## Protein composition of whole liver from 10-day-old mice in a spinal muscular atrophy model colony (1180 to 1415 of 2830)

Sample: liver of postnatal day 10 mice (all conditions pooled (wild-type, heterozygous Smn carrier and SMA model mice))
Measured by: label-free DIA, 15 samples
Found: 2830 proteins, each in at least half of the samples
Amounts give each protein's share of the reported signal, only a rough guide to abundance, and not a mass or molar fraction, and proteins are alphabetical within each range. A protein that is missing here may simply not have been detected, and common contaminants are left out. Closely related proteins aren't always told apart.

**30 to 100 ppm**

| gene | description |
| --- | --- |
| Acp1 | Low molecular weight phosphotyrosine protein phosphatase |
| Acp5 | Tartrate-resistant acid phosphatase type 5 |
| Acp6 | Lysophosphatidic acid phosphatase type 6 |
| Acsf3 | Malonate--CoA ligase ACSF3, mitochondrial |
| Acsm3 | Acyl-coenzyme A synthetase ACSM3, mitochondrial |
| Ago2 | Protein argonaute-2 |
| Aldh1a7 | Aldehyde dehydrogenase, cytosolic 1 |
| Ap3b1 | AP-3 complex subunit beta-1 |
| Apcs | Serum amyloid P-component |
| Api5 | Apoptosis inhibitor 5 |
| Apip | Methylthioribulose-1-phosphate dehydratase |
| Arhgdib | Rho GDP-dissociation inhibitor 2 |
| Arhgef7 | Rho guanine nucleotide exchange factor 7 |
| Arl3 | ADP-ribosylation factor-like protein 3 |
| Arpc1a | Actin-related protein 2/3 complex subunit 1A |
| Arvcf | Splicing regulator ARVCF |
| As3mt | Arsenite methyltransferase |
| Atad3a | ATPase family AAA domain-containing protein 3A |
| Atp4a | Potassium-transporting ATPase alpha chain 1 |
| Atp5mj | ATP synthase F(0) complex subunit j, mitochondrial |
| Atp6v1e1 | V-type proton ATPase subunit E 1 |
| Atp6v1f | V-type proton ATPase subunit F |
| Atp6v1h | V-type proton ATPase subunit H |
| Bhmt2 | S-methylmethionine--homocysteine S-methyltransferase BHMT2 |
| Bpnt1 | 3'(2'),5'-bisphosphate nucleotidase 1 |
| Bzw1 | eIF5-mimic protein 2 |
| C4b | Complement C4-B |
| Ca1 | Carbonic anhydrase 1 |
| Camp | Cathelicidin antimicrobial peptide |
| Cand1 | Cullin-associated NEDD8-dissociated protein 1 |
| Capg | Macrophage-capping protein |
| Capn2 | Calpain-2 catalytic subunit |
| Ccar1 | Cell division cycle and apoptosis regulator protein 1 |
| Cdv3 | Protein CDV3 |
| Ces1c | Carboxylesterase 1C |
| Cfb | Complement factor B |
| Cfh | Complement factor H |
| Chd4 | Chromodomain-helicase-DNA-binding protein 4 |
| Chmp4b | Charged multivesicular body protein 4b |
| Ckm | Creatine kinase M-type |
| Clpp | ATP-dependent Clp protease proteolytic subunit, mitochondrial |
| Clta | Clathrin light chain A |
| Cltb | Clathrin light chain B |
| Cmas | N-acylneuraminate cytidylyltransferase |
| Cmpk2 | UMP-CMP kinase 2, mitochondrial |
| Coa3 | Cytochrome c oxidase assembly factor 3 homolog, mitochondrial |
| Col18a1 | Collagen alpha-1(XVIII) chain |
| Copb1 | Coatomer subunit beta |
| Cope | Coatomer subunit epsilon |
| Cops4 | COP9 signalosome complex subunit 4 |
| Coro7 | Coronin-7 |
| Cpne3 | Copine-3 |
| Cpsf6 | Cleavage and polyadenylation specificity factor subunit 6 |
| Ctnnb1 | Catenin beta-1 |
| Cttn | Src substrate cortactin |
| Cyfip1 | Cytoplasmic FMR1-interacting protein 1 |
| Cyp51a1 | Lanosterol 14-alpha demethylase |
| Czib | CXXC motif containing zinc binding protein |
| Ddx21 | Nucleolar RNA helicase 2 |
| Dek | Protein DEK |
| Derl1 | Derlin-1 |
| Dhdh | Trans-1,2-dihydrobenzene-1,2-diol dehydrogenase |
| Dhx15 | ATP-dependent RNA helicase DHX15 |
| Dnaja1 | DnaJ homolog subfamily A member 1 |
| Dnm3 | Dynamin-3 |
| Dock2 | Dedicator of cytokinesis protein 2 |
| Dpp7 | Dipeptidyl peptidase 2 |
| Dpy30 | Protein dpy-30 homolog |
| Drg1 | Developmentally-regulated GTP-binding protein 1 |
| Drg2 | Developmentally-regulated GTP-binding protein 2 |
| Dync1h1 | Cytoplasmic dynein 1 heavy chain 1 |
| Dynll1 | Dynein light chain 1, cytoplasmic |
| Echdc1 | Ethylmalonyl-CoA decarboxylase |
| Edf1 | Endothelial differentiation-related factor 1 |
| Efl1 | Elongation factor-like GTPase 1 |
| Eif5 | Eukaryotic translation initiation factor 5 |
| Emc8 | ER membrane protein complex subunit 8 |
| Eny2 | Transcription and mRNA export factor ENY2 |
| Fam114a1 | Protein Noxp20 |
| Fasn | Fatty acid synthase |
| Fdps | Farnesyl pyrophosphate synthase |
| Fdx1 | Adrenodoxin, mitochondrial |
| Fermt2 | Fermitin family homolog 2 |
| Fscn1 | Fascin |
| Gart | Trifunctional purine biosynthetic protein adenosine-3 |
| Ggcx | Vitamin K-dependent gamma-carboxylase |
| Glyat | Glycine N-acyltransferase |
| Gne | Bifunctional UDP-N-acetylglucosamine 2-epimerase/N-acetylmannosamine kinase |
| Gpx4 | Phospholipid hydroperoxide glutathione peroxidase GPX4 |
| Gsn | Gelsolin |
| Gspt1 | Eukaryotic peptide chain release factor GTP-binding subunit ERF3A |
| Gstt2 | Glutathione S-transferase theta-2 |
| H1-0 | Histone H1.0 |
| Hdac1 | Histone deacetylase 1 |
| Hexa | Beta-hexosaminidase subunit alpha |
| Hnrnph2 | Heterogeneous nuclear ribonucleoprotein H2 |
| Hpgd | 15-hydroxyprostaglandin dehydrogenase [NAD(+)] |
| Iba57 | Iron-sulfur cluster assembly factor IBA57, mitochondrial |
| Igfbp1 | Insulin-like growth factor-binding protein 1 |
| Igfbp2 | Insulin-like growth factor-binding protein 2 |
| Ilk | Scaffold protein ILK |
| Inhca | Inhibitor of carbonic anhydrase |
| Ipo7 | Importin-7 |
| Isoc2b | Isochorismatase domain-containing protein 2B |
| Isyna1 | Inositol-3-phosphate synthase 1 |
| Itga5 | Integrin alpha-5 |
| Kars1 | Lysine--tRNA ligase |
| Kmo | Kynurenine 3-monooxygenase |
| Lin7a | Protein lin-7 homolog A |
| Lrpap1 | Alpha-2-macroglobulin receptor-associated protein |
| Lss | Lanosterol synthase |
| Man2a1 | Alpha-mannosidase 2 |
| Matr3 | Matrin-3 |
| Mcm2 | DNA replication licensing factor MCM2 |
| Mcm6 | DNA replication licensing factor MCM6 |
| Mdp1 | Magnesium-dependent phosphatase 1 |
| Mia3 | Transport and Golgi organization protein 1 homolog |
| Micos13 | MICOS complex subunit MIC13 |
| Mlec | Malectin |
| Mocs2 | Molybdopterin synthase catalytic subunit |
| Mpc2 | Mitochondrial pyruvate carrier 2 |
| Mpp1 | 55 kDa erythrocyte membrane protein |
| Mrc1 | Macrophage mannose receptor 1 |
| Mri1 | Methylthioribose-1-phosphate isomerase |
| Mrpl28 | Large ribosomal subunit protein bL28m |
| Mrpl43 | Large ribosomal subunit protein mL43 |
| Mrps28 | Small ribosomal subunit protein bS1m |
| Msra | Mitochondrial peptide methionine sulfoxide reductase |
| Mta2 | Metastasis-associated protein MTA2 |
| Mtdh | Protein LYRIC |
| Mylk | Myosin light chain kinase, smooth muscle |
| Naca | Nascent polypeptide-associated complex subunit alpha, muscle-specific form |
| Nagk | N-acetyl-D-glucosamine kinase |
| Nars1 | Asparagine--tRNA ligase, cytoplasmic |
| Ncln | BOS complex subunit NCLN |
| Ndrg1 | Protein NDRG1 |
| Ndufa7 | NADH dehydrogenase [ubiquinone] 1 alpha subcomplex subunit 7 |
| Ndufa8 | NADH dehydrogenase [ubiquinone] 1 alpha subcomplex subunit 8 |
| Ndufaf2 | NADH dehydrogenase [ubiquinone] 1 alpha subcomplex assembly factor 2 |
| Ndufb10 | NADH dehydrogenase [ubiquinone] 1 beta subcomplex subunit 10 |
| Ndufs5 | NADH dehydrogenase [ubiquinone] iron-sulfur protein 5 |
| Ndufs6 | NADH dehydrogenase [ubiquinone] iron-sulfur protein 6, mitochondrial |
| Nfib | Nuclear factor 1 B-type |
| Npc2 | NPC intracellular cholesterol transporter 2 |
| Npepl1 | Probable aminopeptidase NPEPL1 |
| Nudc | Nuclear migration protein nudC |
| Nudcd2 | NudC domain-containing protein 2 |
| Oat | Ornithine aminotransferase, mitochondrial |
| Ostf1 | Osteoclast-stimulating factor 1 |
| Pafah1b3 | Platelet-activating factor acetylhydrolase IB subunit alpha1 |
| Parp1 | Poly [ADP-ribose] polymerase 1 |
| Pbdc1 | Protein PBDC1 |
| Pck2 | Phosphoenolpyruvate carboxykinase [GTP], mitochondrial |
| Pdap1 | 28 kDa heat- and acid-stable phosphoprotein |
| Pde12 | 2',5'-phosphodiesterase 12 |
| Pfdn2 | Prefoldin subunit 2 |
| Pitpnb | Phosphatidylinositol transfer protein beta isoform |
| Plbd1 | Phospholipase B-like 1 |
| Pld3 | 5'-3' exonuclease PLD3 |
| Plec | Plectin |
| Pm20d1 | N-fatty-acyl-amino acid synthase/hydrolase PM20D1 |
| Pnpt1 | Polyribonucleotide nucleotidyltransferase 1, mitochondrial |
| Poldip2 | Polymerase delta-interacting protein 2 |
| Ppid | Peptidyl-prolyl cis-trans isomerase D |
| Ppih | Peptidyl-prolyl cis-trans isomerase H |
| Ppm1k | Protein phosphatase Mn(2+)-dependent 1K |
| Prkar2a | cAMP-dependent protein kinase type II-alpha regulatory subunit |
| Prpf4 | U4/U6 small nuclear ribonucleoprotein Prp4 |
| Prps1 | Ribose-phosphate pyrophosphokinase 1 |
| Prpsap1 | Phosphoribosyl pyrophosphate synthase-associated protein 1 |
| Psmd12 | 26S proteasome non-ATPase regulatory subunit 12 |
| Psmd3 | 26S proteasome non-ATPase regulatory subunit 3 |
| Psmd7 | 26S proteasome non-ATPase regulatory subunit 7 |
| Rab8a | Ras-related protein Rab-8A |
| Rab9a | Ras-related protein Rab-9A |
| Rabggta | Geranylgeranyl transferase type-2 subunit alpha |
| Rangap1 | Ran GTPase-activating protein 1 |
| Rbbp7 | Histone-binding protein RBBP7 |
| Rbmxl1 | RNA binding motif protein, X-linked-like-1 |
| Rcc2 | Protein RCC2 |
| Rdh14 | Retinol dehydrogenase 14 |
| Rela | Transcription factor p65 |
| Rnaset2a/Rnaset2b | Ribonuclease T2-A |
| Rnpep | Aminopeptidase B |
| Rpl13a | Large ribosomal subunit protein uL13 |
| Rpl18a | Large ribosomal subunit protein eL20 |
| Rpl28 | Large ribosomal subunit protein eL28 |
| Rps17 | Small ribosomal subunit protein eS17 |
| Rras2 | Ras-related protein R-Ras2 |
| Rtn4 | Reticulon-4 |
| Safb | Scaffold attachment factor B1 |
| Scarb2 | Lysosome membrane protein 2 |
| Scly | Selenocysteine lyase |
| Scrn2 | Secernin-2 |
| Sec16a | Protein transport protein Sec16A |
| Sf3b1 | Splicing factor 3B subunit 1 |
| Sfxn2 | Sideroflexin-2 |
| Shpk | Sedoheptulokinase |
| Slc25a10 | Mitochondrial dicarboxylate carrier |
| Slc26a1 | Sulfate anion transporter 1 |
| Slc3a2 | Amino acid transporter heavy chain SLC3A2 |
| Slco1b2 | Solute carrier organic anion transporter family member 1B2 |
| Srp54 | Signal recognition particle subunit SRP54 |
| Srpra | Signal recognition particle receptor subunit alpha |
| Srsf5 | Serine/arginine-rich splicing factor 5 |
| Stat1 | Signal transducer and activator of transcription 1 |
| Stat5b | Signal transducer and activator of transcription 5B |
| Stbd1 | Starch-binding domain-containing protein 1 |
| Steap3 | Metalloreductase STEAP3 |
| Stoml2 | Stomatin-like protein 2, mitochondrial |
| Strn | Striatin |
| Stt3a | Dolichyl-diphosphooligosaccharide--protein glycosyltransferase subunit STT3A |
| Stub1 | E3 ubiquitin-protein ligase CHIP |
| Sult1d1 | Sulfotransferase 1 family member D1 |
| Sult2a1 | Sulfotransferase 2A1 |
| Taok3 | Serine/threonine-protein kinase TAO3 |
| Tgtp2/Tgtp1 | T-cell-specific guanine nucleotide triphosphate-binding protein 2 |
| Thbs1 | Thrombospondin-1 |
| Tial1 | Nucleolysin TIAR |
| Timm50 | Mitochondrial import inner membrane translocase subunit TIM50 |
| Timm8b | Mitochondrial import inner membrane translocase subunit Tim8 B |
| Tnpo1 | Transportin-1 |
| Tns1 | Tensin-1 |
| Tpd52l2 | Tumor protein D54 |
| Tpp2 | Tripeptidyl-peptidase 2 |
| Ttpa | Alpha-tocopherol transfer protein |
| Txnrd1 | Thioredoxin reductase 1, cytoplasmic |
| Uba2 | SUMO-activating enzyme subunit 2 |
| Ube2d3 | Ubiquitin-conjugating enzyme E2 D3 |
| Ufc1 | Ubiquitin-fold modifier-conjugating enzyme 1 |
| Ufl1 | E3 UFM1-protein ligase 1 |
| Ugt1a6 | UDP-glucuronosyltransferase 1A6 |
| Umps | Uridine 5'-monophosphate synthase |
| Vps26a | Vacuolar protein sorting-associated protein 26A |
| Vps4b | Vacuolar protein sorting-associated protein 4B |
| Xpnpep1 | Xaa-Pro aminopeptidase 1 |